Chaetomium thermophilum CTHT_0015970 – ATP citrate synthase

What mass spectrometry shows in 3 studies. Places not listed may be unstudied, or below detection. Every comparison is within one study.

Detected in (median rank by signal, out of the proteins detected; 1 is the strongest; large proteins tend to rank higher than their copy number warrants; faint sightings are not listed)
• cultured cells; no. 35 of 5000 (1 study)
• mycelium; no. 180 of 3700 (1 study)

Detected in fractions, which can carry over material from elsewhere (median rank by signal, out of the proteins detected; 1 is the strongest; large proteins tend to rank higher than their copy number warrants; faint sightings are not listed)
• cultured cells, high-molecular-weight SEC fractions; no. 3 of 3000 (1 study)